== LOC100622246 – Carbonyl reductase (NADPH), Sus scrofa ==

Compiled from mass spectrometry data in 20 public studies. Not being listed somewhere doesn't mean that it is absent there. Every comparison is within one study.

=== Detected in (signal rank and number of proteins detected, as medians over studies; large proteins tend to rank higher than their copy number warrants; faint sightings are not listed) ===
pancreas: #190 of 6000 (1 study)
duodenum: #190 of 3500 (1 study)
cerebral cortex: #380 of 4600 (1 study)
caudate nucleus: #410 of 5100 (1 study)
proximal colon: #490 of 3500 (1 study)
granulosa cells: #540 of 3700 (2 studies, 520 to 570)
distal colon: #510 of 3200 (1 study)
skeletal muscle: #390 of 1900 (2 studies, 290 to 500)
jejunum (Sus scrofa domesticus with Porcine epidemic diarrhea virus): #360 of 1300 (1 study)
endometrium: #780 of 5100 (1 study)
stomach pylorus: #640 of 3000 (1 study)
jejunum: #420 of 1300 (1 study)
artery: #540 of 2100 (1 study)
lung: #780 of 4200 (2 studies, 610 to 940)
airway leukocytes: #600 of 2400 (1 study)
cecum: #770 of 3500 (1 study)
lung lower lobe: #950 of 3200 (1 study)
lung upper lobe: #910 of 2900 (1 study)
ileum: #1000 of 3300 (1 study)
heart left ventricle: #690 of 1300 (1 study)
oocytes: #1000 of 1700 (1 study)
anterior pituitary cells: #2100 of 6400 (1 study)
sperm: #1100 of 1700 (1 study)
fermented sausage (Sus scrofa with Lactococcus lactis): #1200 of 1900 (1 study)

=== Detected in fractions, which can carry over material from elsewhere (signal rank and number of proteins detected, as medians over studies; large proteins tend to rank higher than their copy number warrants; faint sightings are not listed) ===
kidney, cytosol: #37 of 1600 (1 study)
liver, cytosol: #84 of 1300 (1 study)
liver, microsomes: #390 of 1800 (1 study)
gastric parietal cells, stimulation-associated vesicles: #520 of 2400 (1 study)
gastric parietal cells, tubulovesicles: #560 of 2400 (1 study)

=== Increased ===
240 days vs 60 days of age — backfat of Ningxiang barrow pigs — 1.7-fold (n=3)
antioxidant supplementation vs none, both on mycotoxin-contaminated diet — cytosolic fraction of kidney from weaned piglets — 1.7-fold (n=4)

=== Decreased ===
Duchenne muscular dystrophy model (DMD exon 52 deletion) vs wild type — skeletal muscle (tibialis cranialis) of 3.5-month-old pigs — 2-fold (n=3)